**Trypanosoma cruzi TCDM_00895, Cap-specific mRNA (nucleoside-2'-O-)-methyltransferase [V5BRC4]**

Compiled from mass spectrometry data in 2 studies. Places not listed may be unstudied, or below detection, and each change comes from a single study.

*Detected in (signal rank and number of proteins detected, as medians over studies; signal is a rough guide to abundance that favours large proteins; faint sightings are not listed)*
  cultured cells  rank 2400 of 3700 (1 study)

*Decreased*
  metacyclic trypomastigotes vs epimastigotes — Trypanosoma cruzi Sylvio X10 metacyclic trypomastigotes purified from culture vs Trypanosoma cruzi Sylvio X10 epimastigotes from axenic culture — 2x (n=4)
  cell-derived trypomastigotes vs epimastigotes — Trypanosoma cruzi Sylvio X10 cell culture-derived trypomastigotes from infected H9-C2 cardiomyocyte cultures vs Trypanosoma cruzi Sylvio X10 epimastigotes from axenic culture — 3x (n=4)